**Cirbp Cold-inducible RNA-binding protein, Mus musculus (entries 1 to 180 of 360)**

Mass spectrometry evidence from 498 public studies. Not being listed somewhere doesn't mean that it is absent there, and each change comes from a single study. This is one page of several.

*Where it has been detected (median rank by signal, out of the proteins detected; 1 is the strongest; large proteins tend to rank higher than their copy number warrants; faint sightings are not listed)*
- spermatocytes  #150 of 7000 (1 study)
- round spermatids  #290 of 6100 (2 studies, 190 to 380)
- cortical neurons (Mus musculus with West Nile virus)  #270 of 4800 (1 study)
- rod photoreceptors  #160 of 1100 (1 study)
- testis  #380 of 5500 (8 studies, middle half 300 to 760)
- neural retina  #460 of 6200 (2 studies, 130 to 800)
- retina  #360 of 3800 (14 studies, middle half 320 to 550)
- spermatogonia  #560 of 5900 (2 studies, 360 to 770)
- nucleus pulposus  #480 of 4300 (1 study)
- inhibitory forebrain neurons  #570 of 3800 (1 study)
- muscle stem cells  #720 of 5900 (2 studies, 380 to 1100)
- cone photoreceptors  #340 of 1100 (1 study)
- dentate gyrus granule cell layer  #630 of 3700 (1 study)
- forebrain excitatory neurons  #710 of 4700 (1 study)
- induced regulatory T cells  #660 of 3800 (1 study)
- olfactory bulb  #650 of 3600 (3 studies, 200 to 1000)
- oocytes  #680 of 3600 (5 studies, 480 to 2100)
- cortical GFP-negative cells  #760 of 3900 (2 studies, 600 to 910)
- marginal zone B cells  #870 of 4900 (1 study)
- splenic marginal zone B cells  #870 of 4900 (1 study)
- pluripotent stem cells  #1100 of 7000 (1 study)
- cortical neurons  #950 of 5200 (8 studies, middle half 630 to 1600)
- cerebellum  #890 of 4500 (10 studies, middle half 700 to 1400)
- Renca cells  #410 of 920 (1 study)
- pancreatic islets  #1100 of 5700 (6 studies, 460 to 1700)
- neural progenitor cells  #950 of 4300 (2 studies, 760 to 1100)
- paw skin  #1200 of 6900 (2 studies, 1000 to 1400)
- neuroblastoma tumor  #1300 of 8200 (2 studies, 1200 to 1400)
- MIN6 cells  #1300 of 8300 (1 study)
- astrocytes  #1200 of 6800 (2 studies, 500 to 2000)
- primary neurons  #1500 of 9200 (1 study)
- gonadal adipose tissue  #1300 of 6400 (1 study)
- microglia  #1200 of 6100 (8 studies, middle half 680 to 1600)
- small intestine  #1200 of 6000 (2 studies, 1100 to 1400)
- MH22a cells  #1300 of 6300 (1 study)
- Th17 cells  #1300 of 6000 (1 study)
- C2C12 myotubes  #1000 of 3800 (3 studies, 690 to 2500)
- large intestine  #1500 of 7300 (1 study)
- suprachiasmatic nucleus  #670 of 1500 (1 study)
- cochlea  #670 of 1500 (1 study)
- muscle-tendon junction  #1000 of 3400 (1 study)
- cortical cultures  #920 of 2700 (2 studies, 570 to 1300)
- cortical cultures (Mus musculus with Human alphaherpesvirus 1)  #1200 of 4100 (1 study)
- intestine  #1600 of 7800 (2 studies, 850 to 2400)
- subcutaneous white adipose tissue  #1600 of 7100 (2 studies, 1300 to 1900)
- Neuro-2a cells  #1600 of 6900 (3 studies, 1300 to 2900)
- thymus  #1800 of 7900 (2 studies, 1400 to 2200)
- ovary  #1700 of 6900 (2 studies, 910 to 2600)
- brainstem  #1500 of 5000 (2 studies, 1000 to 2000)
- circle of Willis  #1300 of 4000 (1 study)
- hypothalamus  #1700 of 6200 (6 studies, 970 to 3700)
- B cells  #1700 of 6000 (3 studies, 1000 to 4700)
- midbrain  #1500 of 5100 (1 study)
- LSK hematopoietic stem and progenitor cells  #850 of 1500 (1 study)
- neocortex  #1600 of 5100 (1 study)
- embryonic cerebral cortex  #1800 of 6200 (2 studies, 1700 to 1800)
- hippocampal graft (Homo sapiens with Mus musculus)  #2000 of 7600 (1 study)
- hippocampal CA pyramidal cell layer  #1400 of 3800 (1 study)
- forebrain  #2000 of 7600 (1 study)
- pancreas  #1900 of 7000 (3 studies, 1900 to 2500)
- thoracic aorta  #2100 of 7900 (1 study)
- skeletal muscle  #1500 of 3700 (8 studies, middle half 1100 to 2000)
- oocytes and preimplantation embryos  #1200 of 2600 (1 study)
- stomach  #2100 of 7700 (3 studies, 1200 to 4700)
- cardiac endothelial cells  #1100 of 2100 (1 study)
- cerebral microvessels  #1200 of 2300 (1 study)
- naive CD8+ T cells  #1700 of 4700 (2 studies, 1300 to 2000)
- activated T cells  #1200 of 2300 (1 study)
- cortical thymic epithelial cells  #1400 of 2900 (1 study)
- skin  #1300 of 2600 (3 studies, 620 to 1800)
- hippocampal neurons  #2200 of 7300 (2 studies, 2000 to 2300)
- leukemia stem cells  #2000 of 6100 (2 studies, 1400 to 2500)
- skin fibroblasts  #1900 of 5400 (1 study)
- peripheral nerve  #1400 of 2900 (1 study)
- 1-cell embryo  #1300 of 2500 (1 study)
- glomerulus  #1700 of 4200 (5 studies, 710 to 2400)
- CGR8 cells  #2000 of 6000 (1 study)
- kidney glomerulus  #2500 of 8800 (1 study)
- spleen  #2200 of 6600 (9 studies, middle half 2000 to 2500)
- epididymal white adipose tissue  #2000 of 5500 (4 studies, 1700 to 2100)
- mesangial cells  #1600 of 3500 (1 study)
- dorsal root ganglion  #2400 of 7900 (3 studies, 2100 to 2800)
- spleen B cells  #2100 of 5900 (2 studies, 1800 to 2300)
- hippocampal slice culture  #1100 of 1800 (1 study)
- spinal cord stem cell cultures  #1900 of 4900 (1 study)
- natural killer cells  #1800 of 4600 (1 study)
- soleus muscle  #1800 of 4500 (6 studies, 680 to 3600)
- cerebral cortex  #2200 of 6500 (10 studies, middle half 1100 to 2900)
- neural stem cells  #1800 of 4000 (3 studies, 1000 to 1800)
- intestinal crypts  #1800 of 4100 (1 study)
- late 1-cell embryo  #2000 of 5200 (2 studies, 1200 to 2800)
- mixed forebrain culture  #1600 of 3300 (1 study)
- granulosa cells  #1600 of 3200 (1 study)
- embryo head  #2400 of 7400 (1 study)
- aortic root  #1400 of 2400 (1 study)
- frontal cortex  #2100 of 5400 (2 studies, 1200 to 2900)
- brain  #2100 of 5400 (37 studies, middle half 1500 to 2400)
- dentate gyrus  #1800 of 3800 (2 studies, 1300 to 2300)
- pancreatic epithelial cells  #2100 of 5400 (1 study)
- MII oocytes  #2100 of 5200 (2 studies, 1200 to 3000)
- spinal cord  #1700 of 3400 (4 studies, 1000 to 2400)
- preMegE bone marrow progenitors  #1900 of 4200 (1 study)
- lung  #2300 of 6000 (16 studies, middle half 1500 to 2600)
- striatum  #2300 of 6100 (6 studies, 1100 to 3200)
- muscle  #1800 of 3500 (2 studies, 1600 to 1900)
- γδT17 cells  #2300 of 6100 (1 study)
- podocytes  #2200 of 5500 (2 studies, 1900 to 2500)
- NIH-3T3 cells  #2200 of 5500 (2 studies, 1700 to 2700)
- splenic red pulp macrophages  #2400 of 6400 (1 study)
- CD4+ T cells  #2400 of 6600 (8 studies, middle half 2300 to 2900)
- tenocytes  #2400 of 6200 (1 study)
- glomerular endothelial cells  #1900 of 4000 (1 study)
- motor cortex  #1400 of 2100 (1 study)
- lung fibroblasts  #2600 of 7100 (1 study)
- small cell lung cancer cells  #2400 of 5700 (1 study)
- mIMCD-3 cells  #2200 of 5100 (2 studies, 1800 to 2600)
- activated splenocytes  #2200 of 5000 (1 study)
- C2C12 cells  #2400 of 6100 (2 studies, 1800 to 3000)
- bone marrow pro/pre-B cells  #2000 of 4200 (1 study)
- morula  #2000 of 4300 (2 studies, 1600 to 2500)
- prefrontal cortex  #2500 of 6200 (3 studies, 2200 to 3100)
- naive CD4+ T cells  #2000 of 3800 (3 studies, 400 to 2500)
- brain endothelial cells  #2100 of 4300 (5 studies, 1800 to 3200)
- late 2-cell embryo  #2300 of 5200 (2 studies, 1700 to 2900)
- peritoneal exudate cells  #2200 of 4700 (1 study)
- glomeruli  #3100 of 9700 (1 study)
- Hepa 1-6 cells  #2500 of 6100 (2 studies, 1100 to 3900)
- RAW264.7 cells  #1700 of 2800 (1 study)
- thalamus  #3000 of 8800 (1 study)
- iKras PDAC cells  #2300 of 5100 (1 study)
- T-cell blasts  #2100 of 4100 (1 study)
- full-grown oocytes  #1500 of 2200 (1 study)
- pancreatic cancer cells  #2800 of 7100 (1 study)
- colon  #2600 of 6100 (6 studies, 1200 to 3800)
- hippocampus  #2300 of 4900 (25 studies, middle half 1700 to 2900)
- activated B cells  #2900 of 7800 (2 studies, 2700 to 3100)
- sciatic nerve  #2600 of 6400 (5 studies, 1500 to 4200)
- activated CD4+ T cells  #2300 of 4800 (1 study)
- CD8+ T cells  #2700 of 6700 (11 studies, middle half 2300 to 3100)
- gonadal white adipocytes  #2900 of 7600 (1 study)
- Hoxb8-FL cells  #1700 of 2600 (1 study)
- lineage-negative bone marrow cells  #2100 of 4000 (1 study)
- blood basophils  #2100 of 3700 (1 study)
- cardiac outflow tract  #2700 of 6200 (1 study)
- lung tumor  #2400 of 5000 (2 studies, 1800 to 3000)
- prostate  #1900 of 3100 (2 studies, 1800 to 2000)
- cortex  #2000 of 3400 (2 studies, 1400 to 2600)
- peritoneal macrophages  #2800 of 6800 (1 study)
- fetal liver HSPCs  #2100 of 3800 (1 study)
- aorta  #2200 of 4000 (4 studies, 1100 to 3200)
- calvarial osteoblasts  #2400 of 4800 (1 study)
- nucleus accumbens  #2600 of 5400 (1 study)
- LLC cells  #2600 of 5500 (1 study)
- gastrocnemius muscle  #2200 of 3800 (2 studies, 2000 to 2300)
- AML cells  #2700 of 5600 (1 study)
- macrophages  #2700 of 5500 (2 studies, 2300 to 3000)
- T cells  #2800 of 6100 (3 studies, 1400 to 3600)
- primary myoblasts  #2800 of 6000 (1 study)
- B16 cells  #2700 of 5600 (1 study)
- tendon  #2200 of 3600 (1 study)
- visceral adipose tissue  #2900 of 6300 (2 studies, 1800 to 4000)
- cancer-associated fibroblasts  #2800 of 5500 (1 study)
- subcutaneous adipose tissue  #3500 of 8700 (1 study)
- embryonic stem cells  #2700 of 5200 (21 studies, middle half 2100 to 3000)
- forepaw  #2200 of 3500 (1 study)
- preCFU-E bone marrow progenitors  #2500 of 4400 (1 study)
- alveolar type 2 cells  #2300 of 3700 (1 study)
- cortico-hippocampal neurons  #2400 of 4000 (1 study)
- heart  #2600 of 4800 (14 studies, middle half 2100 to 3000)
- hepatocytes  #3100 of 6600 (3 studies, 1000 to 5300)
- hematopoietic progenitor cells  #3100 of 6600 (1 study)
- bEnd.3 cells  #2800 of 5300 (2 studies, 2700 to 2900)
- bone marrow-derived macrophages  #3000 of 6200 (5 studies, 2900 to 5100)
- AML12 cells  #2900 of 5800 (2 studies, 2700 to 3200)
- embryonic fibroblasts  #3100 of 6400 (15 studies, middle half 2700 to 3500)
- cultured microglia  #3300 of 7000 (1 study)
- bone marrow  #3400 of 7600 (2 studies, 2300 to 4500)
- lens  #2200 of 3200 (1 study)
- heart left ventricle  #2500 of 4000 (2 studies, 1500 to 3600)
- liver  #3000 of 5700 (34 studies, middle half 2500 to 3500)